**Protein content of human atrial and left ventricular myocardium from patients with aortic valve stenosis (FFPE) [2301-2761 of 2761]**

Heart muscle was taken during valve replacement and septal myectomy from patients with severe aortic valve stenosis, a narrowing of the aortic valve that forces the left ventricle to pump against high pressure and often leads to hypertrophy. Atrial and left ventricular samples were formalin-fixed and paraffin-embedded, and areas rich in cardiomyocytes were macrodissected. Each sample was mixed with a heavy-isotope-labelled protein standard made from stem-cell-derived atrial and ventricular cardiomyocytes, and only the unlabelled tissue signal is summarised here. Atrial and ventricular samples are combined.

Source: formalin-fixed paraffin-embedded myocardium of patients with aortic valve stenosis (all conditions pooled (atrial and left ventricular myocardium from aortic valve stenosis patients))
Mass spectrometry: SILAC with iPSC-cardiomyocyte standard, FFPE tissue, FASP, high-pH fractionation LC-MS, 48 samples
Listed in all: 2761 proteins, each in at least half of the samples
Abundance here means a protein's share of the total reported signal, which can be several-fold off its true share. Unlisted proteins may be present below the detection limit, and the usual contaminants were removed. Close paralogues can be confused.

gene	protein name	abundance (ppm)	found in
NEK7	Serine/threonine-protein kinase Nek7	8.7	40/48
LSM6	U6 snRNA-associated Sm-like protein LSm6	8.7	45/48
RHOG	Rho-related GTP-binding protein RhoG	8.7	32/48
NAPRT	Nicotinate phosphoribosyltransferase	8.6	42/48
RBFOX2	RNA binding protein fox-1 homolog 2	8.6	41/48
PDCD10	Programmed cell death protein 10	8.6	45/48
COPS7B	COP9 signalosome complex subunit 7b	8.6	33/48
GATA4	Transcription factor GATA-4	8.6	32/48
TMEM97	Sigma intracellular receptor 2	8.6	39/48
ATP2B1	Plasma membrane calcium-transporting ATPase 1	8.5	27/48
TMEM192	Transmembrane protein 192	8.5	37/48
SKIC8	Superkiller complex protein 8	8.5	26/48
CEP250	Centrosome-associated protein CEP250	8.5	27/48
BRD4	Bromodomain-containing protein 4	8.5	29/48
POLG	DNA polymerase subunit gamma-1	8.4	35/48
NIF3L1	NIF3-like protein 1	8.4	27/48
POLR2E	DNA-directed RNA polymerases I, II, and III subunit RPABC1	8.4	47/48
CRMP1	Dihydropyrimidinase-related protein 1	8.3	34/48
PRSS23	Serine protease 23	8.3	33/48
PPP1CC	Serine/threonine-protein phosphatase PP1-gamma catalytic subunit	8.3	44/48
SELENOH	Selenoprotein H	8.3	32/48
GRSF1	G-rich sequence factor 1	8.2	46/48
MRPL50	Large ribosomal subunit protein mL50	8.2	40/48
TCAP	Telethonin	8.2	27/48
EXOC3	Exocyst complex component 3	8.2	30/48
ARMC10	Armadillo repeat-containing protein 10	8.2	31/48
SKIC2	Superkiller complex protein 2	8.2	39/48
CARD19	Caspase recruitment domain-containing protein 19	8.2	32/48
Q59FT7	TGF-beta-activated kinase 1 and MAP3K7-binding protein 1	8.1	43/48
GMFB	Glia maturation factor beta	8.1	40/48
LSM2	U6 snRNA-associated Sm-like protein LSm2	8.1	42/48
NDUFAF7	Protein arginine methyltransferase NDUFAF7, mitochondrial	8.1	38/48
P3H1	Prolyl 3-hydroxylase 1	8.1	29/48
PSMD10	26S proteasome non-ATPase regulatory subunit 10	8	39/48
NUP43	Nucleoporin Nup43	8	45/48
MTHFS	5-formyltetrahydrofolate cyclo-ligase	8	37/48
CTSC	Dipeptidyl peptidase 1	8	32/48
SEC63	Translocation protein SEC63 homolog	7.9	41/48
IST1	IST1 homolog	7.9	45/48
GIPC1	PDZ domain-containing protein GIPC1	7.9	44/48
CLPX	ATP-dependent clpX-like chaperone, mitochondrial	7.9	41/48
HMGN1	Non-histone chromosomal protein HMG-14	7.9	27/48
SEH1L	Nucleoporin SEH1	7.8	27/48
CARHSP1	Calcium-regulated heat-stable protein 1	7.8	41/48
U2SURP	U2 snRNP-associated SURP motif-containing protein	7.8	38/48
ARL1	ADP-ribosylation factor-like protein 1	7.8	38/48
SART1	U4/U6.U5 tri-snRNP-associated protein 1	7.7	32/48
HDGFL2	Hepatoma-derived growth factor-related protein 2	7.7	34/48
MRPS34	Small ribosomal subunit protein mS34	7.7	39/48
GBA1	Lysosomal acid glucosylceramidase	7.7	27/48
TECRL	Trans-2,3-enoyl-CoA reductase-like	7.7	38/48
MKKS	Alternative protein MKKS	7.7	35/48
TM9SF2	Transmembrane 9 superfamily member 2	7.7	37/48
ZNF512	Zinc finger protein 512	7.7	46/48
RBPMS2	RNA-binding protein with multiple splicing 2	7.7	40/48
EIF1	Eukaryotic translation initiation factor 1	7.7	39/48
EXOC7	Exocyst complex component 7	7.7	37/48
NUP58	Nucleoporin p58/p45	7.7	29/48
HINT3	Adenosine 5'-monophosphoramidase HINT3	7.6	37/48
HEXIM1	Protein HEXIM1	7.6	27/48
SCO2	Protein SCO2 homolog, mitochondrial	7.6	35/48
VTI1B	Vesicle transport through interaction with t-SNAREs homolog 1B	7.6	36/48
WDR13	WD repeat-containing protein 13	7.5	35/48
TBCE	Tubulin-specific chaperone E	7.5	29/48
AKAP8L	A-kinase anchor protein 8-like	7.5	29/48
IGSF3	Immunoglobulin superfamily member 3	7.4	30/48
MTAP	S-methyl-5'-thioadenosine phosphorylase	7.4	40/48
YKT6	Synaptobrevin homolog YKT6	7.4	34/48
RABEP1	Rab GTPase-binding effector protein 1	7.4	43/48
FYTTD1	UAP56-interacting factor	7.4	35/48
GNAI1	Guanine nucleotide-binding protein G(i) subunit alpha-1	7.4	44/48
ANKFY1	Rabankyrin-5	7.4	27/48
CIAPIN1	Anamorsin	7.4	34/48
TMED1	Transmembrane emp24 domain-containing protein 1	7.3	26/48
MRPS21	Small ribosomal subunit protein bS21m	7.3	33/48
PRKCI	Protein kinase C iota type	7.3	27/48
KLC4	Kinesin light chain 4	7.3	29/48
CHAMP1	Chromosome alignment-maintaining phosphoprotein 1	7.3	40/48
PRPSAP1	Phosphoribosyl pyrophosphate synthase-associated protein 1	7.3	45/48
CPNE5	Copine-5	7.3	45/48
EPHX1	Epoxide hydrolase 1	7.3	44/48
SNRNP40	U5 small nuclear ribonucleoprotein 40 kDa protein	7.3	36/48
FIP1L1	Pre-mRNA 3'-end-processing factor FIP1	7.3	44/48
COL5A1	Collagen alpha-1(V) chain	7.2	27/48
ATP1B3	Sodium/potassium-transporting ATPase subunit beta-3	7.2	39/48
MRPS16	Small ribosomal subunit protein bS16m	7.2	37/48
PCK2	Phosphoenolpyruvate carboxykinase [GTP], mitochondrial	7.2	40/48
KPNA3	Importin subunit alpha-4	7.2	35/48
KRAS	GTPase KRas	7.1	31/48
NOP2	28S rRNA (cytosine(4447)-C(5))-methyltransferase	7.1	27/48
VWA8	von Willebrand factor A domain-containing protein 8	7	37/48
SH3GLB2	Endophilin-B2	7	39/48
MRPS2	Small ribosomal subunit protein uS2m	7	33/48
HCN4	Potassium/sodium hyperpolarization-activated cyclic nucleotide-gated channel 4	7	40/48
ACAD11	Acyl-CoA dehydrogenase family member 11	7	33/48
ERC1	ELKS/Rab6-interacting/CAST family member 1	7	46/48
ACTN3	Alpha-actinin-3	6.9	33/48
NRF1	Nuclear respiratory factor 1	6.9	38/48
LAMTOR1	Ragulator complex protein LAMTOR1	6.9	45/48
FAU	Ubiquitin-like FUBI-ribosomal protein eS30 fusion protein	6.9	43/48
PML	Protein PML	6.9	30/48
DENR	Density-regulated protein	6.9	30/48
SAP18	Histone deacetylase complex subunit SAP18	6.8	38/48
HARS2	Histidine--tRNA ligase, mitochondrial	6.8	25/48
SMARCE1	SWI/SNF-related matrix-associated actin-dependent regulator of chromatin subfamily E member 1	6.8	47/48
RBM24/RBM38	RNA-binding protein 24	6.8	34/48
ATP6V1E1	V-type proton ATPase subunit E 1	6.7	31/48
PGM2	Phosphopentomutase	6.7	33/48
KIDINS220	Kinase D-interacting substrate of 220 kDa	6.7	46/48
FNTB	Protein farnesyltransferase subunit beta	6.7	31/48
UAP1L1	UDP-N-acetylhexosamine pyrophosphorylase-like protein 1	6.7	38/48
BZW1	eIF5-mimic protein 2	6.7	43/48
PRKG1	cGMP-dependent protein kinase 1	6.7	26/48
SNF8	Vacuolar-sorting protein SNF8	6.7	28/48
POLR2B	DNA-directed RNA polymerase II subunit RPB2	6.7	30/48
HNRNPLL	Heterogeneous nuclear ribonucleoprotein L-like	6.7	43/48
GNAI3	Guanine nucleotide-binding protein G(i) subunit alpha-3	6.7	32/48
MRPL16	Large ribosomal subunit protein uL16m	6.6	38/48
Q53G79	Carnitine O-palmitoyltransferase 2, mitochondrial	6.6	43/48
ALDH16A1	Aldehyde dehydrogenase family 16 member A1	6.6	36/48
AASDHPPT	L-aminoadipate-semialdehyde dehydrogenase-phosphopantetheinyl transferase	6.6	36/48
NRP1	Neuropilin-1	6.6	41/48
NTMT1	N-terminal Xaa-Pro-Lys N-methyltransferase 1	6.6	35/48
GAB1	GRB2-associated-binding protein 1	6.5	26/48
TUBG1/TUBG2	Tubulin gamma-1 chain	6.5	40/48
RIGI	Antiviral innate immune response receptor RIG-I	6.5	39/48
PCYOX1L	Prenylcysteine oxidase 1-like	6.5	38/48
CPXM1	Probable carboxypeptidase X1	6.5	36/48
MTA2	Metastasis-associated protein MTA2	6.5	36/48
ATP11A	Phospholipid-transporting ATPase IH	6.4	35/48
CYTH2	Cytohesin-2	6.4	34/48
PVR	Poliovirus receptor	6.4	26/48
NLN	Neurolysin, mitochondrial	6.4	27/48
PPP1CA	Serine/threonine-protein phosphatase PP1-alpha catalytic subunit	6.3	42/48
PSMB9	Proteasome subunit beta type-9	6.3	31/48
SDC4	Syndecan-4	6.3	43/48
POPDC2	Popeye domain-containing protein 2	6.3	36/48
EIF2AK2	Interferon-induced, double-stranded RNA-activated protein kinase	6.3	43/48
TMX2	Thioredoxin-related transmembrane protein 2	6.3	33/48
RAB3GAP2	Rab3 GTPase-activating protein non-catalytic subunit	6.3	35/48
MRE11	Double-strand break repair protein MRE11	6.2	44/48
PCM1	Pericentriolar material 1 protein	6.2	33/48
BET1	BET1 homolog	6.2	24/48
PLXNA3	Plexin-A3	6.2	35/48
MRPL21	Large ribosomal subunit protein bL21m	6.2	31/48
BAG6	Large proline-rich protein BAG6	6.2	44/48
SLC3A2	Amino acid transporter heavy chain SLC3A2	6.2	37/48
M6PR	Cation-dependent mannose-6-phosphate receptor	6.2	36/48
ITSN2	Intersectin-2	6.2	26/48
HIF1AN	Hypoxia-inducible factor 1-alpha inhibitor	6.2	24/48
CCDC22	Coiled-coil domain-containing protein 22	6.1	39/48
MTA1	Metastasis-associated protein MTA1	6.1	36/48
CUL2	Cullin-2	6.1	35/48
METTL26	Methyltransferase-like 26	6.1	39/48
UBA2	SUMO-activating enzyme subunit 2	6.1	41/48
SF3B5	Splicing factor 3B subunit 5	6.1	39/48
VPS16	Vacuolar protein sorting-associated protein 16 homolog	6.1	37/48
MOB1A/MOB1B	MOB kinase activator 1A	6	44/48
GFM2	Ribosome-releasing factor 2, mitochondrial	6	30/48
VPS45	Vacuolar protein sorting-associated protein 45	6	41/48
NME3	Nucleoside diphosphate kinase 3	6	27/48
CHMP2A	Charged multivesicular body protein 2a	5.9	42/48
LMF2	Lipase maturation factor 2	5.9	42/48
GSTT2B/GSTT2	Glutathione S-transferase theta-2B	5.9	25/48
SLC20A2	Sodium-dependent phosphate transporter 2	5.9	26/48
EBP	3-beta-hydroxysteroid-Delta(8),Delta(7)-isomerase	5.8	39/48
ATPAF1	ATP synthase mitochondrial F1 complex assembly factor 1	5.8	27/48
JMJD7	Bifunctional peptidase and (3S)-lysyl hydroxylase JMJD7	5.8	45/48
GALNT2	Polypeptide N-acetylgalactosaminyltransferase 2	5.8	35/48
ACAD10	Acyl-CoA dehydrogenase family member 10	5.8	33/48
GPR89B/GPR89A	Golgi pH regulator B	5.8	46/48
XPR1	Solute carrier family 53 member 1	5.7	26/48
FHOD3	FH1/FH2 domain-containing protein 3	5.7	42/48
ZNF22	Zinc finger protein 22	5.7	36/48
MID1	E3 ubiquitin-protein ligase Midline-1	5.7	28/48
ATL2	Atlastin-2	5.6	36/48
MFF	Mitochondrial fission factor	5.6	44/48
MRPL23	Large ribosomal subunit protein uL23m	5.6	43/48
ACBD3	Golgi resident protein GCP60	5.6	28/48
RMDN3	Regulator of microtubule dynamics protein 3	5.6	33/48
ANP32E	Acidic leucine-rich nuclear phosphoprotein 32 family member E	5.6	42/48
PPME1	Protein phosphatase methylesterase 1	5.6	36/48
HGS	Hepatocyte growth factor-regulated tyrosine kinase substrate	5.5	25/48
RANBP3	Ran-binding protein 3	5.5	37/48
SEC13	Protein SEC13 homolog	5.5	33/48
ZW10	Centromere/kinetochore protein zw10 homolog	5.5	42/48
BCAP29	B-cell receptor-associated protein 29	5.5	24/48
CDS2	Phosphatidate cytidylyltransferase 2	5.5	33/48
MRPL48	Large ribosomal subunit protein mL48	5.5	30/48
SMARCA5	SWI/SNF-related matrix-associated actin-dependent regulator of chromatin subfamily A member 5	5.5	29/48
PCBD2	Pterin-4-alpha-carbinolamine dehydratase 2	5.5	29/48
ACACA	Acetyl-CoA carboxylase 1	5.4	33/48
OGT	UDP-N-acetylglucosamine--peptide N-acetylglucosaminyltransferase 110 kDa subunit	5.4	30/48
RTN3	Reticulon	5.4	28/48
WBP2	WW domain-binding protein 2	5.4	31/48
PITPNB	Phosphatidylinositol transfer protein beta isoform	5.4	30/48
RAI14	Ankycorbin	5.4	32/48
WDR18	WD repeat-containing protein 18	5.4	27/48
METTL16	RNA N(6)-adenosine-methyltransferase METTL16	5.4	29/48
RCSD1	CapZ-interacting protein	5.4	35/48
ELP3	Elongator complex protein 3	5.4	39/48
CHTOP	Chromatin target of PRMT1 protein	5.4	35/48
TANC1	Protein TANC1	5.3	31/48
SF1	Splicing factor 1	5.3	39/48
NHP2	H/ACA ribonucleoprotein complex subunit 2	5.3	36/48
TXNRD1	Thioredoxin reductase 1, cytoplasmic	5.3	24/48
SPAG9	C-Jun-amino-terminal kinase-interacting protein 4	5.3	27/48
ATP6V1D	V-type proton ATPase subunit D	5.3	34/48
NDRG3	Protein NDRG3	5.3	33/48
PPFIA4	Liprin-alpha-4	5.2	24/48
PPIL1	Peptidyl-prolyl cis-trans isomerase-like 1	5.2	34/48
AKR1C1/AKR1C2/AKR1C3	Aldo-keto reductase family 1 member C1	5.2	25/48
EIF2B1	Translation initiation factor eIF2B subunit alpha	5.2	29/48
PLCXD3	PI-PLC X domain-containing protein 3	5.2	39/48
MRPS11	Small ribosomal subunit protein uS11m	5.1	28/48
BRI3BP	BRI3-binding protein	5.1	34/48
DNAJC7	DnaJ homolog subfamily C member 7	5.1	37/48
LAS1L	Ribosomal biogenesis protein LAS1L	5.1	34/48
CSNK2B	Casein kinase II subunit beta	5.1	39/48
C8orf82	UPF0598 protein C8orf82	5.1	27/48
TSNAX	Translin-associated protein X	5.1	28/48
CLIP1	CAP-Gly domain-containing linker protein 1	5.1	33/48
SDCBP	Syntenin-1	5	36/48
PDE12	2',5'-phosphodiesterase 12	5	30/48
SLC25A22	Mitochondrial glutamate carrier 1	5	36/48
CHDH	Choline dehydrogenase, mitochondrial	5	28/48
POLR2A	DNA-directed RNA polymerase II subunit RPB1	5	28/48
CUL4A	Cullin-4A	5	27/48
NUDT2	Bis(5'-nucleosyl)-tetraphosphatase [asymmetrical]	5	37/48
RTN2	Reticulon-2	5	41/48
EXOC1	Exocyst complex component 1	5	25/48
SNRPC	U1 small nuclear ribonucleoprotein C	5	33/48
BAZ1B	Tyrosine-protein kinase BAZ1B	5	39/48
KDELR1/KDELR2	ER lumen protein-retaining receptor 1	4.9	37/48
COL4A6	Collagen alpha-6(IV) chain	4.9	31/48
RNF20	E3 ubiquitin-protein ligase BRE1A	4.9	34/48
B7Z5V6	Lysosomal alpha-glucosidase	4.9	27/48
SUPT5H	Transcription elongation factor SPT5	4.8	34/48
ENDOG	Endonuclease G, mitochondrial	4.8	46/48
MEF2D	Myocyte-specific enhancer factor 2D	4.8	30/48
DAAM1	Disheveled-associated activator of morphogenesis 1	4.7	41/48
SERPINB1	Leukocyte elastase inhibitor	4.7	35/48
DNAJB1	DnaJ homolog subfamily B member 1	4.7	26/48
NUBP2	Cytosolic Fe-S cluster assembly factor NUBP2	4.7	31/48
ROR2	Tyrosine-protein kinase transmembrane receptor ROR2	4.7	33/48
TEX10	Testis-expressed protein 10	4.7	35/48
AKAP13	A-kinase anchor protein 13	4.7	25/48
GSK3B	Glycogen synthase kinase-3 beta	4.7	28/48
USP10	Ubiquitin carboxyl-terminal hydrolase 10	4.6	36/48
TCOF1	Treacle protein	4.6	39/48
YARS2	Tyrosine--tRNA ligase, mitochondrial	4.6	35/48
CRELD1	Protein disulfide isomerase CRELD1	4.6	27/48
PROB1	Proline-rich basic protein 1	4.6	28/48
VSNL1	Visinin-like protein 1	4.6	30/48
B4DQB3	Signal transducer and activator of transcription	4.6	30/48
CSK	Tyrosine-protein kinase CSK	4.6	26/48
MSRB2	Methionine-R-sulfoxide reductase B2, mitochondrial	4.6	26/48
GOLGA2	Golgin subfamily A member 2	4.5	28/48
D2HGDH	D-2-hydroxyglutarate dehydrogenase, mitochondrial	4.5	31/48
PARS2	Probable proline--tRNA ligase, mitochondrial	4.5	29/48
MESD	LRP chaperone MESD	4.5	34/48
TPD52	Tumor protein D52	4.5	33/48
PPIG	Peptidyl-prolyl cis-trans isomerase G	4.4	29/48
PPA1	Inorganic pyrophosphatase	4.4	25/48
TAB2	TGF-beta-activated kinase 1 and MAP3K7-binding protein 2	4.4	25/48
RIC8A	Chaperone Ric-8A	4.4	26/48
GTF3C4	General transcription factor 3C polypeptide 4	4.4	31/48
CFAP20	Cilia- and flagella-associated protein 20	4.4	27/48
GGH	Gamma-glutamyl hydrolase	4.4	31/48
CPSF1	Cleavage and polyadenylation specificity factor subunit 1	4.4	27/48
DNAJC9	DnaJ homolog subfamily C member 9	4.4	30/48
SNRPE	Small nuclear ribonucleoprotein E	4.4	30/48
KIF13A	Kinesin-like protein KIF13A	4.3	31/48
INPP5A	Inositol polyphosphate-5-phosphatase A	4.3	43/48
CAPG	Macrophage-capping protein	4.3	28/48
PPM1G	Protein phosphatase 1G	4.3	27/48
SEPHS1	Selenide, water dikinase 1	4.3	24/48
RAP2A	Ras-related protein Rap-2a	4.3	33/48
ATG3	Ubiquitin-like-conjugating enzyme ATG3	4.3	30/48
NELFCD	Negative elongation factor C/D	4.3	32/48
STAG1	Cohesin subunit SA-1	4.3	36/48
SPTLC1	Serine palmitoyltransferase 1	4.3	25/48
ERLEC1	Endoplasmic reticulum lectin 1	4.3	30/48
STUB1	E3 ubiquitin-protein ligase CHIP	4.3	24/48
ATP6V1G1/ATP6V1G2	V-type proton ATPase subunit G 1	4.2	29/48
MMRN2	Multimerin-2	4.2	25/48
PC	Pyruvate carboxylase, mitochondrial	4.2	27/48
TOMM40L	Mitochondrial import receptor subunit TOM40B	4.2	30/48
ACYP1	Acylphosphatase-1	4.2	31/48
AKAP1	A-kinase anchor protein 1, mitochondrial	4.2	24/48
PBX1	Pre-B-cell leukemia transcription factor 1	4.2	25/48
DHCR24	Delta(24)-sterol reductase	4.2	31/48
GSTZ1	Maleylacetoacetate isomerase	4.2	29/48
TMEM126A	Transmembrane protein 126A	4.2	33/48
DPF3	Zinc finger protein DPF3	4.1	37/48
ARMT1	Damage-control phosphatase ARMT1	4.1	27/48
PDS5A	Sister chromatid cohesion protein PDS5 homolog A	4.1	32/48
WRNIP1	ATPase WRNIP1	4.1	34/48
LZTFL1	Leucine zipper transcription factor-like protein 1	4.1	38/48
MAIP1	m-AAA protease-interacting protein 1, mitochondrial	4	27/48
TMEM47	Transmembrane protein 47	4	42/48
NECTIN2	Nectin-2	4	35/48
MAP2K4	Dual specificity mitogen-activated protein kinase kinase 4	4	33/48
NT5C2	Cytosolic purine 5'-nucleotidase	4	29/48
TUBA1A/TUBA3E	Tubulin alpha-1A chain	3.9	34/48
EFHD2	EF-hand domain-containing protein D2	3.9	28/48
SFRP1	Secreted frizzled-related protein 1	3.9	24/48
DHX30	ATP-dependent RNA helicase DHX30	3.9	38/48
ADAR	Double-stranded RNA-specific adenosine deaminase	3.9	32/48
WASF2	Actin-binding protein WASF2	3.9	33/48
ABHD12	Lysophosphatidylserine lipase ABHD12	3.9	37/48
THOC2	THO complex subunit 2	3.9	41/48
EIF2A	Eukaryotic translation initiation factor 2A	3.9	35/48
LRRC40	Leucine-rich repeat-containing protein 40	3.9	30/48
PYCR1	Pyrroline-5-carboxylate reductase 1, mitochondrial	3.9	35/48
LDHD	Probable D-lactate dehydrogenase, mitochondrial	3.8	25/48
RAB4A	Ras-related protein Rab-4A	3.8	29/48
DCTN5	Dynactin subunit 5	3.8	38/48
RABGGTA	Geranylgeranyl transferase type-2 subunit alpha	3.8	34/48
SEC24B	Protein transport protein Sec24B	3.8	29/48
DNAJB2	DnaJ homolog subfamily B member 2	3.7	33/48
ARHGAP5	Rho GTPase-activating protein 5	3.7	34/48
NUP214	Nuclear pore complex protein Nup214	3.7	33/48
TRIM56/CCDC85B	E3 ubiquitin-protein ligase TRIM56	3.7	37/48
PPP3CB	Serine/threonine-protein phosphatase 2B catalytic subunit beta isoform	3.7	34/48
BCO2	Carotenoid-cleaving dioxygenase, mitochondrial	3.6	27/48
PELP1	Proline-, glutamic acid- and leucine-rich protein 1	3.6	38/48
GATM	Glycine amidinotransferase, mitochondrial	3.6	28/48
VPS37A	Vacuolar protein sorting-associated protein 37A	3.6	24/48
RBX1	E3 ubiquitin-protein ligase RBX1	3.6	24/48
STRN4	Striatin-4	3.6	26/48
RAP2B	Ras-related protein Rap-2b	3.6	40/48
DCPS	m7GpppX diphosphatase	3.6	36/48
MBNL1/MBNL2	Muscleblind-like protein 1	3.6	31/48
ABCB6	ATP-binding cassette sub-family B member 6	3.6	33/48
RTF1	RNA polymerase-associated protein RTF1 homolog	3.5	25/48
ATP6	ATP synthase subunit a	3.5	28/48
MVK	Mevalonate kinase	3.5	31/48
RBMXL1	RNA binding motif protein, X-linked-like-1	3.5	33/48
GLMN	Glomulin	3.5	40/48
ADNP	Activity-dependent neuroprotector homeobox protein	3.5	32/48
ACY1	Aminoacylase-1	3.4	24/48
MRPL3	Large ribosomal subunit protein uL3m	3.4	30/48
CPSF3	Cleavage and polyadenylation specificity factor subunit 3	3.4	29/48
EFL1	Elongation factor-like GTPase 1	3.4	27/48
MYOZ1	Myozenin-1	3.4	27/48
PPIH	Peptidyl-prolyl cis-trans isomerase H	3.4	29/48
NARS2	Asparaginyl-tRNA synthetase	3.4	24/48
APLP2	Amyloid beta precursor like protein 2	3.3	31/48
RDH11	Retinol dehydrogenase 11	3.3	28/48
TIMM23/TIMM23B	Mitochondrial import inner membrane translocase subunit Tim23	3.3	30/48
PRKACB	cAMP-dependent protein kinase catalytic subunit beta	3.3	26/48
LGMN	Legumain	3.3	27/48
ALKBH5	RNA demethylase ALKBH5	3.2	30/48
STXBP1	Syntaxin-binding protein 1	3.2	31/48
HSPBP1	Hsp70-binding protein 1	3.2	35/48
EXOSC4	Exosome complex component RRP41	3.2	41/48
ERMP1	Endoplasmic reticulum metallopeptidase 1	3.1	28/48
CPQ	Carboxypeptidase Q	3.1	24/48
GATAD2B	Transcriptional repressor p66-beta	3.1	33/48
TM9SF3	Transmembrane 9 superfamily member 3	3.1	35/48
MBD1	Methyl-CpG-binding domain protein 1	3.1	30/48
H6PD	GDH/6PGL endoplasmic bifunctional protein	3.1	29/48
IER3IP1	Immediate early response 3-interacting protein 1	3	29/48
OXSM	3-oxoacyl-[acyl-carrier-protein] synthase, mitochondrial	3	30/48
MAPKAPK2	MAP kinase-activated protein kinase 2	3	29/48
GADD45GIP1	Large ribosomal subunit protein mL64	3	27/48
TRIM21	E3 ubiquitin-protein ligase TRIM21	2.9	27/48
MIPEP	Mitochondrial intermediate peptidase	2.9	24/48
EPHB3/EPHB4/EPHA6	Ephrin type-B receptor 3	2.9	25/48
JAGN1	Protein jagunal homolog 1	2.9	32/48
HSPA12A	Heat shock 70 kDa protein 12A	2.9	25/48
APIP	Methylthioribulose-1-phosphate dehydratase	2.9	43/48
OTUD6B	Deubiquitinase OTUD6B	2.9	33/48
PADI2	Protein-arginine deiminase type-2	2.9	33/48
MCEE	Methylmalonyl-CoA epimerase, mitochondrial	2.9	27/48
SMAD2	Mothers against decapentaplegic homolog 2	2.8	29/48
DDX50	ATP-dependent RNA helicase DDX50	2.8	32/48
NXN	Nucleoredoxin	2.8	25/48
CRADD	Death domain-containing protein CRADD	2.8	32/48
BCAS3	BCAS3 microtubule associated cell migration factor	2.8	31/48
SCRN2	Secernin-2	2.8	26/48
NRAS	GTPase NRas	2.8	25/48
RBM12B	RNA-binding protein 12B	2.7	26/48
RAB6B	Ras-related protein Rab-6B	2.7	27/48
TMED5	Transmembrane emp24 domain-containing protein 5	2.7	26/48
AIP	AH receptor-interacting protein	2.7	28/48
POGLUT1	Protein O-glucosyltransferase 1	2.7	26/48
AGO2	Protein argonaute-2	2.7	26/48
OSBP	Oxysterol-binding protein 1	2.7	24/48
ERGIC3	Endoplasmic reticulum-Golgi intermediate compartment protein 3	2.7	30/48
KIF21A	Kinesin-like protein KIF21A	2.6	30/48
ANKRD63	Ankyrin repeat domain-containing protein 63	2.6	32/48
DOCK7	Dedicator of cytokinesis protein 7	2.6	33/48
VPS36	Vacuolar protein-sorting-associated protein 36	2.6	40/48
PDCD6	Programmed cell death protein 6	2.6	29/48
HEPH	Hephaestin	2.6	32/48
CLINT1	Clathrin interactor 1	2.6	25/48
ADCY6	Adenylate cyclase type 6	2.6	34/48
MRPL20	Large ribosomal subunit protein bL20m	2.6	24/48
WNT5B	Protein Wnt-5b	2.6	26/48
LEFTY2/LEFTY1	Left-right determination factor 2	2.5	26/48
RAB12	Ras-related protein Rab-12	2.5	29/48
FUCA1	Tissue alpha-L-fucosidase	2.5	28/48
CNOT1	CCR4-NOT transcription complex subunit 1	2.5	29/48
FASTKD2	FAST kinase domain-containing protein 2, mitochondrial	2.5	26/48
GTPBP6	Putative GTP-binding protein 6	2.5	27/48
CTNNA2	Catenin alpha-2	2.5	29/48
DNAJC19	Mitochondrial import inner membrane translocase subunit TIM14	2.5	32/48
DDX18	ATP-dependent RNA helicase DDX18	2.5	28/48
EDIL3	EGF-like repeat and discoidin I-like domain-containing protein 3	2.5	34/48
MCAT	Malonyl-CoA-acyl carrier protein transacylase, mitochondrial	2.4	28/48
MEIS2	Homeobox protein Meis2	2.4	28/48
GPAT3	Glycerol-3-phosphate acyltransferase 3	2.4	24/48
TBC1D5	TBC1 domain family member 5	2.4	36/48
NUP62	Nuclear pore glycoprotein p62	2.4	26/48
SRR	Serine racemase	2.3	29/48
PSME3IP1	PSME3-interacting protein	2.2	34/48
GNAQ	Guanine nucleotide-binding protein G(q) subunit alpha	2.2	25/48
DHX29	ATP-dependent RNA helicase DHX29	2.2	26/48
DCAKD	Dephospho-CoA kinase domain-containing protein	2.2	26/48
KIF2A	Kinesin-like protein KIF2A	2.2	24/48
RAB9A	Ras-related protein Rab-9A	2.2	24/48
SMPX	Small muscular protein	2.2	36/48
HIP1	Huntingtin-interacting protein 1	2.2	27/48
ARFGAP2	ADP-ribosylation factor GTPase-activating protein 2	2.1	26/48
EXOC6B	Exocyst complex component 6B	2.1	27/48
ALG2	Alpha-1,3/1,6-mannosyltransferase ALG2	2	24/48
PRPF38A	Pre-mRNA-splicing factor 38A	2	24/48
LYRM7	Complex III assembly factor LYRM7	2	26/48
GET4	Golgi to ER traffic protein 4 homolog	1.9	25/48
TP53I11	Tumor protein p53-inducible protein 11	1.9	30/48
SKIC3	Superkiller complex protein 3	1.9	27/48
SH3KBP1	SH3 domain-containing kinase-binding protein 1	1.9	29/48
DR1	Protein Dr1	1.9	32/48
PKN2	Serine/threonine-protein kinase N2	1.9	26/48
MRPS30	Large ribosomal subunit protein mL65	1.9	24/48
TNPO3	Transportin-3	1.8	24/48
ATXN2	Ataxin-2	1.8	28/48
CHMP4A	Charged multivesicular body protein 4a	1.7	28/48
ILKAP	Integrin-linked kinase-associated serine/threonine phosphatase 2C	1.7	34/48
GFUS	GDP-L-fucose synthase	1.7	27/48
PNPLA8	Calcium-independent phospholipase A2-gamma	1.7	36/48
FAM241B	Protein FAM241B	1.7	26/48
DHODH	Dihydroorotate dehydrogenase (quinone), mitochondrial	1.7	30/48
GPC6	Glypican-6	1.6	24/48
MRPS33	Small ribosomal subunit protein mS33	1.6	25/48
ARSB	Arylsulfatase B	1.5	24/48
PNPLA4	Patatin-like phospholipase domain-containing protein 4	1.5	28/48
DRG2	Developmentally-regulated GTP-binding protein 2	1.5	24/48
SMARCC1	SWI/SNF complex subunit SMARCC1	1.4	27/48
HDAC6	Protein deacetylase HDAC6	1.4	26/48
HOOK3	Protein Hook homolog 3	1.3	25/48
HACD2	Very-long-chain (3R)-3-hydroxyacyl-CoA dehydratase 2	1.3	42/48
HMGN2	Non-histone chromosomal protein HMG-17	1.3	24/48
AP3M1	AP-3 complex subunit mu-1	1	25/48
YLPM1	YLP motif-containing protein 1	0.97	25/48
NPM3	Nucleoplasmin-3	0.91	24/48
AQP1	Aquaporin-1	0.75	24/48
ZNF326	DBIRD complex subunit ZNF326	0.48	24/48
VSTM2L	V-set and transmembrane domain-containing protein 2-like protein	0.44	29/48